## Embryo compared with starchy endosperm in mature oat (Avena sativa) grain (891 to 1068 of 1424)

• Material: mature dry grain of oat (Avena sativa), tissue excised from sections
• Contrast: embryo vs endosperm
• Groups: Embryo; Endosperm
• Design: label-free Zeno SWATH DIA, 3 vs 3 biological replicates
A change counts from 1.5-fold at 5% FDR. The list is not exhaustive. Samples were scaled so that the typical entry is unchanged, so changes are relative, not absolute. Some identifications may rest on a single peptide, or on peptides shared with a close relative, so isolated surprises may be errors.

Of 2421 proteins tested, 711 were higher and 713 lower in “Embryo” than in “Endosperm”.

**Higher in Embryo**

| Gene | Protein name | Matched species | Fold change | Consistent replicates |
| --- | --- | --- | --- | --- |
| CDC5 | Cell division cycle 5-like protein | Arabidopsis thaliana | 2.5-fold | 3/3 |
| WHY2 | Single-stranded DNA-binding protein WHY2, mitochondrial | Arabidopsis thaliana | 2.5-fold | 3/3 |
| H2A2 | Histone H2A.2.1 | Triticum aestivum | 2.4-fold | 3/3 |
| FLXL2 | Protein FLX-like 2 | Arabidopsis thaliana | 2.4-fold | 3/3 |
| DR1 | Protein Dr1 homolog | Arabidopsis thaliana | 2.4-fold | 3/3 |
| PHB1 | Prohibitin-1, mitochondrial | Arabidopsis thaliana | 2.4-fold | 3/3 |
| TIM8 | Mitochondrial import inner membrane translocase subunit TIM8 | Arabidopsis thaliana | 2.4-fold | 3/3 |
| SCPL42 | Serine carboxypeptidase-like 42 | Arabidopsis thaliana | 2.4-fold | 3/3 |
| KELP | RNA polymerase II transcriptional coactivator KELP | Arabidopsis thaliana | 2.4-fold | 3/3 |
| NUP50B | Nuclear pore complex protein NUP50B | Arabidopsis thaliana | 2.4-fold | 3/3 |
| PRP31 | U4/U6 small nuclear ribonucleoprotein Prp31 homolog | Arabidopsis thaliana | 2.4-fold | 3/3 |
| NAD7 | NADH dehydrogenase [ubiquinone] iron-sulfur protein 2 | Nicotiana sylvestris | 2.4-fold | 3/3 |
| EXPA7 | Expansin-A7 | Oryza sativa | 2.4-fold | 3/3 |
| nmd3 | 60S ribosomal export protein NMD3 | Dictyostelium discoideum | 2.4-fold | 3/3 |
| atpA | ATP synthase subunit alpha, chloroplastic | Agrostis stolonifera | 2.4-fold | 3/3 |
| AKHSDH2 | Bifunctional aspartokinase/homoserine dehydrogenase 2, chloroplastic | Zea mays | 2.4-fold | 3/3 |
| TPR3 | Protein TPR3 | Oryza sativa | 2.4-fold | 3/3 |
| UBA2C | UBP1-associated protein 2C | Arabidopsis thaliana | 2.4-fold | 3/3 |
| dnajc2 | DnaJ homolog subfamily C member 2 | Danio rerio | 2.4-fold | 3/3 |
| qor | Quinone oxidoreductase | Pseudomonas aeruginosa | 2.4-fold | 3/3 |
| SYP71 | Syntaxin-71 | Arabidopsis thaliana | 2.4-fold | 3/3 |
| Os08g0159900 | DEAD-box ATP-dependent RNA helicase 42 | Oryza sativa | 2.3-fold | 3/3 |
| VDAC3 | Mitochondrial outer membrane protein porin 3 | Oryza sativa | 2.3-fold | 3/3 |
| R1 | Alpha-glucan water dikinase, chloroplastic | Citrus reticulata | 2.3-fold | 3/3 |
| At5g08180 | H/ACA ribonucleoprotein complex subunit 2-like protein | Arabidopsis thaliana | 2.3-fold | 3/3 |
| LPD | Dihydrolipoyl dehydrogenase, mitochondrial | Pisum sativum | 2.3-fold | 3/3 |
| plaa2 | Exopolygalacturonase | Platanus acerifolia | 2.3-fold | 3/3 |
| TPR1 | Protein TPR1 | Oryza sativa | 2.3-fold | 3/3 |
| GYRA | Probable DNA gyrase subunit A, chloroplastic/mitochondrial | Oryza sativa | 2.3-fold | 3/3 |
| Msed_1424 | Succinate-semialdehyde dehydrogenase (acetylating) | Metallosphaera sedula | 2.3-fold | 3/3 |
| TAF15B | Transcription initiation factor TFIID subunit 15b | Arabidopsis thaliana | 2.3-fold | 3/3 |
| HPPR | Hydroxyphenylpyruvate reductase | Plectranthus scutellarioides | 2.3-fold | 3/3 |
| NMCP1A | Nuclear matrix constituent protein 1a | Oryza sativa | 2.3-fold | 3/3 |
| API5 | Apoptosis inhibitor 5-like protein API5 | Oryza sativa | 2.3-fold | 3/3 |
| RSP5 | Flagellar radial spoke protein 5 | Chlamydomonas reinhardtii | 2.3-fold | 3/3 |
| DJ1D | Protein DJ-1 homolog D | Arabidopsis thaliana | 2.3-fold | 3/3 |
| TIM50 | Mitochondrial import inner membrane translocase subunit TIM50 | Arabidopsis thaliana | 2.3-fold | 3/3 |
| UAM1 | UDP-arabinopyranose mutase 1 | Oryza sativa | 2.3-fold | 3/3 |
| HGO | Homogentisate 1,2-dioxygenase | Oryza sativa | 2.3-fold | 3/3 |
| TAP46 | PP2A regulatory subunit TAP46 | Oryza sativa | 2.3-fold | 3/3 |
| G6PDH | Glucose-6-phosphate 1-dehydrogenase, cytoplasmic isoform | Solanum tuberosum | 2.3-fold | 3/3 |
| RNP1 | Heterogeneous nuclear ribonucleoprotein 1 | Arabidopsis thaliana | 2.3-fold | 3/3 |
| At5g13980 | Probable alpha-mannosidase At5g13980 | Arabidopsis thaliana | 2.3-fold | 3/3 |
| PEL1 | Protein PELOTA 1 | Arabidopsis thaliana | 2.3-fold | 3/3 |
| IF4G | Eukaryotic translation initiation factor 4G | Triticum aestivum | 2.3-fold | 3/3 |
| LARP6B | La-related protein 6B | Arabidopsis thaliana | 2.3-fold | 3/3 |
| MAON | NAD-dependent malic enzyme 59 kDa isoform, mitochondrial | Solanum tuberosum | 2.3-fold | 3/3 |
| H2AX | Histone H2AX | Picea abies | 2.3-fold | 3/3 |
| SAP130A | Spliceosome-associated protein 130 A | Arabidopsis thaliana | 2.3-fold | 3/3 |
| HS1 | Stress-response A/B barrel domain-containing protein HS1 | Arabidopsis thaliana | 2.3-fold | 3/3 |
| Os11g0197600 | B3 domain-containing protein Os11g0197600 | Oryza sativa | 2.3-fold | 3/3 |
| HSP90-6 | Heat shock protein 90-6, mitochondrial | Arabidopsis thaliana | 2.3-fold | 3/3 |
| RAD23C | Ubiquitin receptor RAD23c | Arabidopsis thaliana | 2.2-fold | 3/3 |
| SR30 | Serine/arginine-rich splicing factor SR30 | Arabidopsis thaliana | 2.2-fold | 3/3 |
| Os12g0623900 | 5-methyltetrahydropteroyltriglutamate--homocysteine methyltransferase 1 | Oryza sativa | 2.2-fold | 3/3 |
| AVESA.00001b.r3.7Ag0002312 | uncharacterized |  | 2.2-fold | 3/3 |
| Os06g0109600 | UMP-CMP kinase 1 | Oryza sativa | 2.2-fold | 3/3 |
| At1g67325 | RanBP2-type zinc finger protein At1g67325 | Arabidopsis thaliana | 2.2-fold | 3/3 |
| NBP35 | Cytosolic Fe-S cluster assembly factor NBP35 | Arabidopsis thaliana | 2.2-fold | 3/3 |
| CYSKP | Cysteine synthase, chloroplastic/chromoplastic | Solanum tuberosum | 2.2-fold | 3/3 |
| COX5B-1 | Cytochrome c oxidase subunit 5b-1, mitochondrial | Arabidopsis thaliana | 2.2-fold | 3/3 |
| Rpp25l | Ribonuclease P protein subunit p25-like protein | Mus musculus | 2.2-fold | 3/3 |
| UBP1 | Oligouridylate-binding protein 1 | Nicotiana plumbaginifolia | 2.2-fold | 3/3 |
| GB210 | Nuclear pore complex protein GP210 | Arabidopsis thaliana | 2.2-fold | 3/3 |
| Nt5c2 | Cytosolic purine 5'-nucleotidase | Mus musculus | 2.2-fold | 3/3 |
| ASA2 | Anthranilate synthase alpha subunit 2, chloroplastic | Oryza sativa | 2.2-fold | 3/3 |
| Os04g0659500 | Probable protein phosphatase 2C 45 | Oryza sativa | 2.2-fold | 3/3 |
| PHB3 | Prohibitin-3, mitochondrial | Arabidopsis thaliana | 2.2-fold | 3/3 |
| DDB_G0277951 | PITH domain-containing protein 1 | Dictyostelium discoideum | 2.2-fold | 3/3 |
| At3g03920 | Putative H/ACA ribonucleoprotein complex subunit 1-like protein 1 | Arabidopsis thaliana | 2.2-fold | 3/3 |
| NAD9 | NADH dehydrogenase [ubiquinone] iron-sulfur protein 3 | Oryza sativa | 2.2-fold | 3/3 |
| TUFA | Elongation factor Tu, mitochondrial | Arabidopsis thaliana | 2.2-fold | 3/3 |
| TUFA | Elongation factor Tu, chloroplastic | Glycine max | 2.2-fold | 3/3 |
| UGD3 | UDP-glucose 6-dehydrogenase 3 | Oryza sativa | 2.2-fold | 3/3 |
| TOP1A | DNA topoisomerase 1 alpha | Arabidopsis thaliana | 2.2-fold | 3/3 |
| Cacybp | Calcyclin-binding protein | Rattus norvegicus | 2.2-fold | 3/3 |
| Os06g0170500 | Zinc finger CCCH domain-containing protein 40 | Oryza sativa | 2.2-fold | 3/3 |
| tm-1 | ToMV susceptible protein tm-1(GCR26) | Solanum lycopersicum | 2.2-fold | 3/3 |
| prp39 | Pre-mRNA-processing factor 39 | Schizosaccharomyces pombe | 2.2-fold | 3/3 |
| B0616E02-H0507E05.7 | Arginase 1, mitochondrial | Oryza sativa | 2.2-fold | 3/3 |
| RHM1 | Trifunctional UDP-glucose 4,6-dehydratase/UDP-4-keto-6-deoxy-D-glucose 3,5-epimerase/UDP-4-keto-L-rhamnose-reductase RHM1 | Arabidopsis thaliana | 2.2-fold | 3/3 |
| MIMI_L728 | Uncharacterized protein L728 | Acanthamoeba polyphaga mimivirus | 2.1-fold | 3/3 |
| At2g45640 | Histone deacetylase complex subunit SAP18 | Arabidopsis thaliana | 2.1-fold | 3/3 |
| CPN60I | Chaperonin CPN60-1, mitochondrial | Zea mays | 2.1-fold | 3/3 |
| Os06g0652400 | Probable GDP-L-fucose synthase 1 | Oryza sativa | 2.1-fold | 3/3 |
| CIGR2 | Chitin-inducible gibberellin-responsive protein 2 | Oryza sativa | 2.1-fold | 3/3 |
| Os03g0298800 | U2 small nuclear ribonucleoprotein B'' | Arabidopsis thaliana | 2.1-fold | 3/3 |
| ABH1 | Nuclear cap-binding protein subunit 1 | Oryza sativa | 2.1-fold | 3/3 |
| At5g45910 | GDSL esterase/lipase At5g45910 | Arabidopsis thaliana | 2.1-fold | 3/3 |

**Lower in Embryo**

| Gene | Protein | Organism | Fold change | Consistent replicates |
| --- | --- | --- | --- | --- |
| AP4M | AP-4 complex subunit mu | Arabidopsis thaliana | 2.3-fold | 3/3 |
| IIL1 | 3-isopropylmalate dehydratase large subunit, chloroplastic | Arabidopsis thaliana | 2.3-fold | 3/3 |
| RUBA | RuBisCO large subunit-binding protein subunit alpha, chloroplastic | Pisum sativum | 2.3-fold | 3/3 |
| HMA1 | Probable cadmium/zinc-transporting ATPase HMA1, chloroplastic | Arabidopsis thaliana | 2.3-fold | 3/3 |
| GGH1 | Gamma-glutamyl hydrolase 1 | Arabidopsis thaliana | 2.3-fold | 2/2 |
| Os03g0227000 | Coatomer subunit gamma-1 | Oryza sativa | 2.3-fold | 3/3 |
| AVESA.00001b.r3.7Dg0002595 | uncharacterized |  | 2.3-fold | 3/3 |
| PMM | Phosphomannomutase | Triticum aestivum | 2.3-fold | 3/3 |
| PAR | Phenylacetaldehyde reductase | Rosa hybrid | 2.3-fold | 3/3 |
| PUR2 | Phosphoribosylamine--glycine ligase, chloroplastic | Arabidopsis thaliana | 2.3-fold | 3/3 |
| IPP | Soluble inorganic pyrophosphatase | Zea mays | 2.3-fold | 3/3 |
| SKD1 | Protein SUPPRESSOR OF K(+) TRANSPORT GROWTH DEFECT 1 | Arabidopsis thaliana | 2.3-fold | 3/3 |
| ACT3 | Actin-3 | Oryza sativa | 2.3-fold | 3/3 |
| ENO1 | Enolase 1, chloroplastic | Arabidopsis thaliana | 2.3-fold | 3/3 |
| CLKR27 | 3-oxoacyl-[acyl-carrier-protein] reductase, chloroplastic | Cuphea lanceolata | 2.2-fold | 3/3 |
| Os05g0108800 | Cytochrome b5 | Oryza sativa | 2.2-fold | 3/3 |
| ERDJ3B | DnaJ protein ERDJ3B | Oryza sativa | 2.2-fold | 3/3 |
| CAM-1 | Calmodulin-1/11/16 | Daucus carota | 2.2-fold | 3/3 |
| EMB3004 | Bifunctional 3-dehydroquinate dehydratase/shikimate dehydrogenase, chloroplastic | Arabidopsis thaliana | 2.2-fold | 3/3 |
| PHI-1 | Protein PHOSPHATE-INDUCED 1 | Nicotiana tabacum | 2.2-fold | 3/3 |
| GC6 | Golgin candidate 6 | Arabidopsis thaliana | 2.2-fold | 3/3 |
| MNS1 | Mannosyl-oligosaccharide 1,2-alpha-mannosidase MNS1 | Arabidopsis thaliana | 2.2-fold | 3/3 |
| OsI_031067 | Probable 6-phosphogluconolactonase 4, chloroplastic | Oryza sativa | 2.2-fold | 3/3 |
| VPS9A | Vacuolar protein sorting-associated protein 9A | Oryza sativa | 2.2-fold | 3/3 |
| AVESA.00001b.r3.3Cg0000938 | uncharacterized |  | 2.2-fold | 3/3 |
| HDH | Histidinol dehydrogenase, chloroplastic | Oryza sativa | 2.2-fold | 3/3 |
| At1g06900 | Nardilysin-like | Arabidopsis thaliana | 2.2-fold | 3/3 |
| Os01g0969100 | UDP-D-apiose/UDP-D-xylose synthase | Oryza sativa | 2.2-fold | 3/3 |
| CUL1 | Cullin-1 | Oryza sativa | 2.2-fold | 3/3 |
| Exd1 | piRNA biogenesis protein EXD1 | Mus musculus | 2.2-fold | 3/3 |
| Os05g0155601 | Importin subunit alpha-1b | Oryza sativa | 2.2-fold | 3/3 |
| ACT7 | Actin-7 | Oryza sativa | 2.2-fold | 3/3 |
| Sb01g020160 | Inosine triphosphate pyrophosphatase | Sorghum bicolor | 2.2-fold | 3/3 |
| AVESA.00001b.r3.1Ag0001675 | uncharacterized |  | 2.1-fold | 3/3 |
| PYD3 | Beta-ureidopropionase | Arabidopsis thaliana | 2.1-fold | 3/3 |
| At1g31730 | AP-4 complex subunit epsilon | Arabidopsis thaliana | 2.1-fold | 3/3 |
| CML21 | Probable calcium-binding protein CML21 | Arabidopsis thaliana | 2.1-fold | 3/3 |
| VPS26A | Vacuolar protein sorting-associated protein 26A | Arabidopsis thaliana | 2.1-fold | 3/3 |
| RAB7 | Ras-related protein Rab7 | Cenchrus ciliaris | 2.1-fold | 3/3 |
| GAPC2 | Glyceraldehyde-3-phosphate dehydrogenase 2, cytosolic | Oryza sativa | 2.1-fold | 3/3 |
| Ipo5 | Importin-5 | Mus musculus | 2.1-fold | 3/3 |
| DHQS | 3-dehydroquinate synthase, chloroplastic | Actinidia chinensis | 2.1-fold | 3/3 |
| COG6 | Conserved oligomeric Golgi complex subunit 6 | Arabidopsis thaliana | 2.1-fold | 3/3 |
| At3g62120 | Proline--tRNA ligase, cytoplasmic | Arabidopsis thaliana | 2.1-fold | 3/3 |
| GDH1 | Glutamate dehydrogenase 1, mitochondrial | Oryza sativa | 2.1-fold | 3/3 |
| P23-1 | Co-chaperone protein p23-1 | Brassica napus | 2.1-fold | 3/3 |
| CPN60B1 | Chaperonin 60 subunit beta 1, chloroplastic | Arabidopsis thaliana | 2.1-fold | 3/3 |
| At1g74260 | Probable phosphoribosylformylglycinamidine synthase, chloroplastic/mitochondrial | Arabidopsis thaliana | 2.1-fold | 3/3 |
| AVESA.00001b.r3.6Ag0001952 | uncharacterized |  | 2.1-fold | 3/3 |
| AT9 | Acyl transferase 9 | Oryza sativa | 2.1-fold | 3/3 |
| AGD2 | Probable LL-diaminopimelate aminotransferase, chloroplastic | Oryza sativa | 2.1-fold | 3/3 |
| VPA0103 | Macro domain-containing protein VPA0103 | Vibrio parahaemolyticus | 2.1-fold | 3/3 |
| CML13 | Probable calcium-binding protein CML13 | Oryza sativa | 2.1-fold | 3/3 |
| GPT2 | Glucose-6-phosphate/phosphate translocator 2, chloroplastic | Arabidopsis thaliana | 2.1-fold | 3/3 |
| CYTB5-E | Cytochrome b5 isoform E | Arabidopsis thaliana | 2.1-fold | 3/3 |
| Dml | 2,3-dimethylmalate lyase | Eubacterium barkeri | 2.1-fold | 3/3 |
| At3g47520 | Malate dehydrogenase, chloroplastic | Arabidopsis thaliana | 2.1-fold | 3/3 |
| PDR2 | Probable manganese-transporting ATPase PDR2 | Arabidopsis thaliana | 2.1-fold | 3/3 |
| VAC14 | Protein VAC14 homolog | Arabidopsis thaliana | 2.1-fold | 3/3 |
| KING1 | SNF1-related protein kinase regulatory subunit gamma-1 | Arabidopsis thaliana | 2.1-fold | 3/3 |
| PEX7 | Peroxisome biogenesis protein 7 | Arabidopsis thaliana | 2-fold | 3/3 |
| tolB | Tol-Pal system protein TolB | Bdellovibrio bacteriovorus | 2-fold | 3/3 |
| At1g60070 | AP-1 complex subunit gamma-2 | Arabidopsis thaliana | 2-fold | 3/3 |
| URH2 | Probable uridine nucleosidase 2 | Arabidopsis thaliana | 2-fold | 3/3 |
| PTI1 | Pto-interacting protein 1 | Solanum lycopersicum | 2-fold | 3/3 |
| SALR | Salutaridine reductase | Papaver bracteatum | 2-fold | 3/3 |
| VLN5 | Villin-5 | Oryza sativa | 2-fold | 3/3 |
| GEK1 | D-aminoacyl-tRNA deacylase | Arabidopsis thaliana | 2-fold | 3/3 |
| At1g74320 | Probable choline kinase 2 | Arabidopsis thaliana | 2-fold | 3/3 |
| TMN11 | Transmembrane 9 superfamily member 11 | Arabidopsis thaliana | 2-fold | 3/3 |
| SSU1 | 3-isopropylmalate dehydratase small subunit 1 | Arabidopsis thaliana | 2-fold | 3/3 |
| SEC10 | Exocyst complex component 5 | Oryza sativa | 2-fold | 3/3 |
| Os06g0265000 | Asparagine synthetase [glutamine-hydrolyzing] 2 | Oryza sativa | 2-fold | 3/3 |
| FYPP3 | Phytochrome-associated serine/threonine-protein phosphatase 3 | Arabidopsis thaliana | 2-fold | 3/3 |
| XI-K | Myosin-17 | Arabidopsis thaliana | 2-fold | 3/3 |
| ARGF | Ornithine carbamoyltransferase, chloroplastic | Pisum sativum | 2-fold | 3/3 |
| At1g67280 | Probable lactoylglutathione lyase, chloroplastic | Arabidopsis thaliana | 2-fold | 3/3 |
| AVESA.00001b.r3.2Dg0003807 | uncharacterized |  | 2-fold | 3/3 |
| LKR/SDH | Alpha-aminoadipic semialdehyde synthase | Arabidopsis thaliana | 2-fold | 3/3 |
| At1g09620 | Leucine--tRNA ligase, cytoplasmic | Arabidopsis thaliana | 2-fold | 3/3 |
| SEC23 | Protein transport protein SEC23 |  | 2-fold | 3/3 |
| P4H3 | Probable prolyl 4-hydroxylase 3 | Arabidopsis thaliana | 2-fold | 3/3 |
| Psmd9 | 26S proteasome non-ATPase regulatory subunit 9 | Mus musculus | 2-fold | 3/3 |
| COPE1 | Coatomer subunit epsilon-1 | Oryza sativa | 2-fold | 3/3 |
| AVESA.00001b.r3.4Ag0001449 | uncharacterized |  | 2-fold | 3/3 |
| MKK1 | Mitogen-activated protein kinase kinase 1 | Oryza sativa | 2-fold | 3/3 |
| AVESA.00001b.r3.3Ag0000121 | uncharacterized |  | 2-fold | 3/3 |
| At3g07680 | Transmembrane emp24 domain-containing protein p24beta2 | Arabidopsis thaliana | 2-fold | 3/3 |
| At1g06620 | 1-aminocyclopropane-1-carboxylate oxidase homolog 1 | Arabidopsis thaliana | 2-fold | 3/3 |